## Rattus norvegicus AC132020.1 (28S ribosomal protein S36, mitochondrial) [A0A8I6A554]

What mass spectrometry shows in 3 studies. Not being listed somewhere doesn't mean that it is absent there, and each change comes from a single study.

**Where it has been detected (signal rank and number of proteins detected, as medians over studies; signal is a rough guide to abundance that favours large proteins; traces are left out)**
neurointermediate lobe of pituitary: rank 4200 of 7000 (1 study)
bone marrow mesenchymal stromal cells: rank 4600 of 7300 (1 study)

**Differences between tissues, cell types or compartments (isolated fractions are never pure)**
brain vs liver [Rattus norvegicus]: quantified only in brain (n=3)